## NAD(P) transhydrogenase, mitochondrial (NNT), Homo sapiens (entries 1 to 297 of 1190)

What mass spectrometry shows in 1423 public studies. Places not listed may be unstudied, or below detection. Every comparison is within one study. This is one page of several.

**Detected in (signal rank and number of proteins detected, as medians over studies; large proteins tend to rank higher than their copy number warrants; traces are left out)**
- K029A cells  #26 of 6600 (1 study)
- right atrium  #32 of 5200 (2 studies, 29 to 36)
- left atrium  #35 of 5300 (1 study)
- heart left ventricle  #36 of 3100 (5 studies, 29 to 120)
- kidney tubules  #48 of 5000 (1 study)
- liver spheroids  #54 of 3700 (2 studies, 42 to 66)
- UPMD2 cells  #50 of 3200 (1 study)
- cervical squamous cell carcinoma cells  #71 of 6300 (1 study)
- left ventricle  #65 of 5000 (5 studies, 22 to 160)
- interventricular septum  #71 of 5400 (1 study)
- left atrial appendage  #46 of 2200 (1 study)
- premotor cortex  #60 of 3700 (1 study)
- iPSC-derived cardioids  #68 of 4600 (1 study)
- UPMM3 cells  #59 of 3200 (1 study)
- UPMM2 cells  #64 of 3000 (1 study)
- 92-1 cells  #64 of 2900 (1 study)
- proximal tubular epithelial cells  #97 of 6400 (1 study)
- myocardium  #65 of 2800 (1 study)
- OMM2.3 cells  #71 of 3300 (1 study)
- kidney tubulointerstitium  #120 of 6800 (1 study)
- occipital artery  #93 of 4200 (1 study)
- hepatocytes  #89 of 3500 (7 studies, 55 to 280)
- MCF7 and T47D cells  #130 of 7400 (1 study)
- peripheral blood mononuclear cells  #120 of 5900 (5 studies, 52 to 640)
- myospheres  #79 of 2500 (1 study)
- retinal pigment epithelium  #140 of 7100 (1 study)
- liver microtissues  #59 of 1300 (1 study)
- prefrontal cortex  #120 of 5000 (2 studies, 110 to 120)
- NALM-6 cells  #150 of 8100 (1 study)
- soleus muscle  #120 of 4700 (2 studies, 96 to 140)
- MDA-MB-231-LM2 cells  #130 of 5600 (1 study)
- D283 Med cells  #180 of 9600 (1 study)
- MEL202 R625G-DEG cells  #160 of 7900 (1 study)
- TT cells  #170 of 8100 (1 study)
- THP-1 cells (Homo sapiens with Semliki Forest virus)  #130 of 4900 (1 study)
- acute myeloid leukemia cells  #120 of 4300 (1 study)
- fibroblasts (Homo sapiens with Human betaherpesvirus 5)  #160 of 6900 (1 study)
- heart  #94 of 2400 (6 studies, 46 to 430)
- THP-1 macrophages (Homo sapiens with Vaccinia virus)  #160 of 7200 (1 study)
- ML-2 cells  #150 of 5800 (1 study)
- OCI-Ly1 cells  #180 of 7900 (1 study)
- pancreatic neuroendocrine neoplasm  #170 of 7000 (1 study)
- hippocampal graft (Homo sapiens with Mus musculus)  #180 of 7600 (1 study)
- right ventricle myocardium  #100 of 2600 (1 study)
- Hep3B2.1-7 cells  #170 of 6600 (1 study)
- NCI-H660 cells  #210 of 9500 (1 study)
- hepatocyte spheroids  #120 of 3200 (3 studies, 97 to 230)
- valve interstitial cells  #190 of 7600 (1 study)
- stem cell-derived cardiomyocyte aggregates  #140 of 4000 (1 study)
- CD4+CCR6+ T cells  #160 of 5000 (1 study)
- SF188 cells  #120 of 2800 (1 study)
- cortical organoids  #160 of 4900 (4 studies, 120 to 280)
- ME-1 cells  #170 of 5800 (1 study)
- HFFF2 cells  #190 of 6700 (1 study)
- osteoblasts  #200 of 7100 (1 study)
- iPSC-derived neural cells  #210 of 8300 (1 study)
- temporal artery  #150 of 4200 (1 study)
- MDA-MB-435 cells  #110 of 2000 (1 study)
- iPSC-derived neuronal cells  #220 of 7600 (1 study)
- skin-derived mast cells  #160 of 4100 (1 study)
- HFFF-TERT fibroblasts (Homo sapiens with Human betaherpesvirus 5)  #220 of 7000 (2 studies, 190 to 240)
- muscle-tendon tissue  #140 of 3000 (1 study)
- nasal mucosa  #170 of 4000 (1 study)
- synovial membrane  #220 of 7000 (1 study)
- peripheral blood leukemia cells  #210 of 5600 (3 studies, 200 to 250)
- NUGC-4 cells  #130 of 2300 (1 study)
- skeletal muscle fibers  #130 of 2200 (7 studies, 110 to 320)
- hippocampus  #180 of 4100 (4 studies, 94 to 570)
- HFFF2 cells (Homo sapiens with Human betaherpesvirus 5)  #240 of 6800 (1 study)
- right atrial appendage  #180 of 3900 (1 study)
- peripheral blood AML blasts  #220 of 5500 (1 study)
- tumor  #240 of 6200 (1 study)
- N/TERT-1 keratinocytes  #250 of 6900 (1 study)
- liver  #210 of 4700 (21 studies, middle half 140 to 330)
- AML blasts  #240 of 5800 (2 studies, 230 to 240)
- differentiated neural progenitor cells  #240 of 5900 (1 study)
- PNT1A cells  #230 of 5300 (1 study)
- Hs 578T cells  #240 of 5800 (1 study)
- astrocytes (Homo sapiens with Human immunodeficiency virus 1 with Severe acute respiratory syndrome coronavirus 2)  #230 of 5600 (1 study)
- primary hepatocytes  #220 of 4900 (3 studies, 180 to 270)
- Huh7 cells (Homo sapiens with MERS coronavirus)  #260 of 6900 (1 study)
- Burkitt lymphoma tumor  #220 of 4900 (1 study)
- urothelial tumor cells  #200 of 3700 (1 study)
- left ventricle myocardium  #170 of 2700 (3 studies, 77 to 340)
- TEX cells  #270 of 6800 (1 study)
- Kasumi-1 cells  #220 of 4500 (3 studies, 120 to 2800)
- pleura  #250 of 5500 (1 study)
- induced neurons  #260 of 5900 (5 studies, 120 to 440)
- craniopharyngioma  #200 of 3600 (1 study)
- hepatic stellate cells  #270 of 6400 (1 study)
- low-grade serous ovarian carcinoma cell lines  #260 of 5500 (1 study)
- metastatic tumor  #160 of 2100 (1 study)
- OCI-AML3 cells  #230 of 4300 (3 studies, 170 to 730)
- astrocytes (Homo sapiens with Severe acute respiratory syndrome coronavirus 2)  #260 of 5600 (1 study)
- kidney tubular epithelial cells  #340 of 9200 (1 study)
- SNU-423 cells  #290 of 6600 (1 study)
- BT-549 cells  #300 of 7000 (3 studies, 250 to 800)
- WM-266-4 cells  #180 of 2500 (1 study)
- skeletal muscle  #170 of 2100 (17 studies, middle half 120 to 210)
- U1 cells (Homo sapiens with Human immunodeficiency virus 1)  #300 of 6400 (1 study)
- DKFZ-BT66 cells  #280 of 5700 (1 study)
- bone marrow plasma cells  #260 of 4900 (2 studies, 110 to 410)
- EOL-1 cells  #290 of 5900 (1 study)
- type 1 skeletal muscle fibers  #160 of 1900 (1 study)
- PL-21 cells  #290 of 5700 (1 study)
- NCI-H292 cells  #170 of 2000 (1 study)
- 1BR3-hTERT cells  #330 of 7400 (1 study)
- monocytes (Homo sapiens with Zika virus)  #210 of 2800 (1 study)
- adipose tissue mast cells  #210 of 3000 (1 study)
- KMS-34 cells  #270 of 4700 (1 study)
- cerebral cortex  #300 of 5500 (5 studies, 110 to 580)
- GSC456 glioblastoma stem cells  #340 of 7000 (1 study)
- blood platelets  #210 of 2600 (4 studies, 170 to 410)
- kidney cortex  #280 of 4600 (2 studies, 37 to 530)
- KBM-7 cells  #360 of 7500 (1 study)
- differentiated neurons  #240 of 3200 (1 study)
- mesangial cells  #340 of 6800 (1 study)
- temporal cortex  #290 of 4800 (2 studies, 230 to 350)
- fibroblasts (Homo sapiens with Murine respirovirus)  #360 of 7300 (1 study)
- cultured adipocytes  #320 of 6000 (1 study)
- PLB-985 cells  #320 of 5900 (1 study)
- KYSE-270 cells  #380 of 8300 (1 study)
- BT12 cells  #200 of 2400 (1 study)
- skin mast cells  #230 of 2900 (1 study)
- motor cortex  #240 of 3000 (1 study)
- RC-K8 cells  #380 of 7800 (1 study)
- urothelial tumoroids  #270 of 3800 (1 study)
- tubulointerstitium  #160 of 1300 (1 study)
- MOLT-4 cells  #320 of 5600 (2 studies, 300 to 350)
- Ewing sarcoma cells  #370 of 7300 (1 study)
- Huh7 cells (Homo sapiens with SARS coronavirus)  #350 of 6500 (1 study)
- WM239A cells  #370 of 7200 (1 study)
- NCI-H929 cells  #410 of 8500 (1 study)
- Mono-Mac-6 cells  #350 of 6000 (1 study)
- SNU-C5 cells (Homo sapiens with Escherichia coli)  #440 of 9100 (1 study)
- OMM2.5 cells  #270 of 3400 (1 study)
- platelets  #260 of 3100 (7 studies, 160 to 430)
- HaCaT cells (Homo sapiens with Human alphaherpesvirus 1)  #360 of 5800 (1 study)
- SIG-M5 cells  #360 of 5800 (1 study)
- dentate gyrus  #330 of 4900 (1 study)
- VM-Cub-1 cells  #230 of 2400 (1 study)
- OCI-AML2 cells  #350 of 5200 (2 studies, 320 to 390)
- dermal microvascular endothelial cells  #400 of 6700 (2 studies, 93 to 700)
- KG-1 cells  #380 of 6000 (1 study)
- cardiac organoids  #350 of 5200 (2 studies, 270 to 440)
- SUM159PT cells  #360 of 5600 (6 studies, 31 to 2500)
- pericytes  #400 of 6500 (1 study)
- osteosarcoma cells  #410 of 7100 (1 study)
- hepatocyte-like cells  #280 of 3300 (1 study)
- cultured cancer cells  #450 of 8300 (1 study)
- HLE-B3 cells  #340 of 4600 (1 study)
- prostate tumor orthograft (Homo sapiens with Mus musculus)  #270 of 3000 (1 study)
- SNU-C5 cells  #440 of 8000 (1 study)
- RH36 cells  #330 of 4300 (1 study)
- OCI-AML5 cells  #380 of 5900 (1 study)
- Ewing sarcoma xenograft tumors (Homo sapiens with Mus musculus)  #380 of 5600 (1 study)
- MM.1S cells  #380 of 5600 (8 studies, middle half 280 to 650)
- LX-2 cells  #430 of 7300 (2 studies, 130 to 740)
- renal proximal tubular epithelial cells (Homo sapiens with BK polyomavirus)  #440 of 7500 (1 study)
- bile duct  #340 of 4600 (1 study)
- 143B cells  #340 of 4500 (1 study)
- CD34+ bone marrow cells  #320 of 4100 (1 study)
- metastatic pancreatic ductal adenocarcinoma tumor  #420 of 7000 (1 study)
- HSMM-C3 cells  #330 of 4100 (1 study)
- MRC-5 cells (Homo sapiens with Simian adenovirus Y25 with Severe acute respiratory syndrome coronavirus 2)  #390 of 5900 (1 study)
- renal proximal tubular epithelial cells  #440 of 7500 (1 study)
- SK-N-SH cells (Homo sapiens with Severe acute respiratory syndrome coronavirus 2)  #350 of 4600 (1 study)
- medulloblastoma  #450 of 7700 (2 studies, 300 to 600)
- AMO-1 cells  #320 of 3900 (2 studies, 200 to 450)
- type 2 skeletal muscle fibers  #230 of 1900 (1 study)
- SW1463 cells  #480 of 8600 (1 study)
- pancreas  #350 of 4500 (5 studies, 320 to 1100)
- anterior lens capsule  #390 of 5500 (1 study)
- lymphoblastoid cells  #320 of 3600 (2 studies, 260 to 380)
- RS4;11 cells  #400 of 5800 (1 study)
- PeTa cells  #320 of 3700 (1 study)
- LGG275 astrocytoma cells  #390 of 5300 (1 study)
- iPSC-derived astrocytes (Homo sapiens with JC polyomavirus)  #470 of 7600 (1 study)
- COR-L24 cells  #500 of 8500 (1 study)
- LS180 cells  #560 of 11000 (1 study)
- MAST109 cells  #510 of 8700 (1 study)
- JJN-3 cells  #500 of 8400 (1 study)
- KM12L4a cells  #410 of 5600 (1 study)
- CD34+ hematopoietic stem/progenitor cells  #460 of 7000 (1 study)
- AML cells  #430 of 5800 (4 studies, 150 to 880)
- HFFF-TERT fibroblasts (Homo sapiens with Vaccinia virus)  #470 of 6900 (2 studies, 430 to 500)
- SGBS preadipocytes  #290 of 2600 (1 study)
- glioblastoma tumor  #320 of 3100 (1 study)
- C-28/I2 cells  #350 of 3800 (1 study)
- cancer-associated fibroblasts  #470 of 6700 (2 studies, 340 to 590)
- KG-1a cells  #440 of 6000 (1 study)
- KCNR cells  #530 of 8700 (1 study)
- MUTZ-3 cells  #370 of 4200 (1 study)
- glioma stem cells  #480 of 7000 (3 studies, 320 to 520)
- HFF-1 cells (Homo sapiens with Human betaherpesvirus 5)  #410 of 5100 (1 study)
- HFFF-TERT fibroblasts  #480 of 6900 (2 studies, 420 to 540)
- kidney  #300 of 2700 (10 studies, middle half 190 to 500)
- MKN45 cells  #280 of 2400 (1 study)
- CD4+ T cells  #420 of 5200 (4 studies, 350 to 750)
- OVSAHO cells  #410 of 5000 (1 study)
- A673 cells  #450 of 5900 (2 studies, 120 to 780)
- internal thoracic artery endothelial cells  #320 of 3000 (1 study)
- substantia nigra  #330 of 3200 (4 studies, 140 to 780)
- iPSC-derived retinal pigment epithelium  #510 of 7600 (1 study)
- glioblastoma stem cells  #320 of 2900 (2 studies, 150 to 490)
- Mast97 cells  #550 of 8700 (1 study)
- cardiac microtissue  #340 of 3300 (1 study)
- brain  #400 of 4500 (4 studies, 210 to 680)
- SK-N-BE(2) cells  #480 of 6600 (2 studies, 380 to 590)
- iPSC-derived macrophages  #400 of 4500 (4 studies, 260 to 880)
- parietal cortex  #370 of 3700 (1 study)
- iris  #320 of 2800 (1 study)
- LM3 cells  #440 of 5300 (1 study)
- pancreatic β-like cell spheroids  #300 of 2400 (1 study)
- SUIT-2.028 cells  #260 of 1700 (1 study)
- 3D bone model  #350 of 3300 (1 study)
- cerebellar cortex  #240 of 1500 (1 study)
- MM6 cells  #480 of 5900 (1 study)
- occipital cortex  #380 of 3800 (1 study)
- NB1 cells  #570 of 8300 (2 studies, 53 to 1100)
- thyroid gland  #400 of 4000 (3 studies, 240 to 800)
- pericytes (Homo sapiens with Severe acute respiratory syndrome coronavirus 2)  #510 of 6500 (1 study)
- paraganglioma  #370 of 3500 (1 study)
- HL-60 cells  #430 of 4600 (6 studies, 170 to 910)
- MKL-1 cells (Homo sapiens with Merkel cell polyomavirus)  #400 of 3900 (1 study)
- ovarian clear cell carcinoma cells  #500 of 6100 (1 study)
- THP-1 cells (Homo sapiens with Mycobacterium marinum)  #350 of 3100 (1 study)
- testis  #490 of 5700 (1 study)
- giant cell tumor of bone cells  #540 of 7000 (1 study)
- bladder cancer cell lines  #450 of 4900 (1 study)
- THP-1 macrophages  #450 of 4800 (9 studies, middle half 340 to 530)
- MFM223 and MDA-MB-231 cells  #540 of 6900 (1 study)
- THP-1 cells  #440 of 4400 (20 studies, middle half 220 to 560)
- pericytes (Homo sapiens with Human immunodeficiency virus 1 with Severe acute respiratory syndrome coronavirus 2)  #530 of 6500 (1 study)
- Flp-In T-REx 293 cells  #600 of 8300 (1 study)
- MelJuSo cells  #470 of 5000 (2 studies, 310 to 630)
- bone marrow mesenchymal stem cells  #490 of 5500 (2 studies, 440 to 550)
- chronic lymphocytic leukemia cells  #410 of 3800 (3 studies, 250 to 460)
- ovarian tumor  #570 of 7300 (3 studies, 560 to 620)
- brown adipocytes  #370 of 3100 (1 study)
- Merkel cell carcinoma xenograft tumor (Homo sapiens with Mus musculus)  #700 of 11000 (1 study)
- naive T cells  #500 of 5400 (1 study)
- iPSC-derived microglia  #470 of 4800 (4 studies, 320 to 780)
- SK-MEL-28 cells  #560 of 7000 (2 studies, 430 to 700)
- T-ALL cells  #470 of 4800 (2 studies, 250 to 690)
- adipocytes  #410 of 3700 (2 studies, 260 to 570)
- nasal epithelium ALI culture  #450 of 4300 (1 study)
- QH cells  #400 of 3500 (1 study)
- medulloblastoma tumor  #620 of 8300 (1 study)
- nasal epithelium ALI culture (Homo sapiens with Severe acute respiratory syndrome coronavirus 2)  #450 of 4300 (1 study)
- MCF7-TR cells  #380 of 3100 (1 study)
- skin tumor  #550 of 6500 (1 study)
- SD-1 cells  #520 of 5700 (1 study)
- skeletal muscle myotubes  #400 of 3400 (2 studies, 170 to 640)
- HBLAK cells  #340 of 2400 (1 study)
- LM2 cells  #600 of 7400 (1 study)
- KM12C cells  #570 of 6800 (1 study)
- SK-N-BE(2) cells (Homo sapiens with Human alphaherpesvirus 3)  #520 of 5600 (1 study)
- telencephalic organoids  #540 of 5900 (1 study)
- SKM-1 cells  #540 of 6000 (1 study)
- WaGa cells (Homo sapiens with Merkel cell polyomavirus)  #450 of 4200 (1 study)
- LOUCY cells  #430 of 3600 (1 study)
- memory T cells  #530 of 5500 (1 study)
- OV231 cells  #600 of 7200 (1 study)
- brain parenchyma  #170 of 570 (1 study)
- adrenal gland  #570 of 6300 (3 studies, 170 to 620)
- H4 cells  #510 of 5100 (1 study)
- SW620 cells  #520 of 5000 (6 studies, 250 to 1000)
- monocytes  #400 of 2900 (4 studies, 46 to 540)
- A549-hACE2 cells  #600 of 6700 (1 study)
- iPSC-derived cardiomyocytes  #500 of 4600 (8 studies, middle half 120 to 1100)
- iPSC-derived cardiac cells  #610 of 6800 (1 study)
- naive pluripotent stem cells  #490 of 4300 (1 study)
- fibroblasts (Homo sapiens with human cytomegalovirus)  #600 of 6600 (1 study)
- intervertebral disc (Homo sapiens with Mycobacterium tuberculosis)  #280 of 1400 (1 study)
- visceral adipose tissue  #370 of 2400 (2 studies, 320 to 410)
- cerebellum  #460 of 3700 (5 studies, 180 to 550)
- SK-MEL-147 cells  #670 of 8000 (1 study)
- LS1034 cells  #670 of 7900 (1 study)
- leukemic stem/progenitor cells  #670 of 7800 (1 study)
- cortical plate  #390 of 2600 (1 study)
- iPSC-derived neurons  #630 of 6800 (6 studies, 500 to 3000)
- bone marrow reticulocytes  #320 of 1700 (1 study)
- HepaRG cells  #360 of 2200 (3 studies, 190 to 410)
- PEER cells  #450 of 3400 (1 study)
- amygdala  #320 of 1700 (1 study)
- A549-hACE2 cells (Homo sapiens with Severe acute respiratory syndrome coronavirus 2)  #630 of 6700 (1 study)
- liver sinusoidal endothelial cells  #640 of 6800 (1 study)
- NB4 cells  #540 of 4900 (2 studies, 490 to 590)
- temporal lobe  #480 of 3800 (1 study)
- peripheral blood leukocytes  #500 of 4100 (1 study)
- gingival fibroblasts (Homo sapiens with Human alphaherpesvirus 1)  #560 of 5200 (1 study)
- jejunal enterocytes  #610 of 6200 (1 study)
- colon goblet cells  #640 of 6800 (1 study)
- KARPAS-45 cells  #450 of 3400 (1 study)
- U937 cells  #570 of 5400 (6 studies, 130 to 1800)
- enteroids  #620 of 6300 (1 study)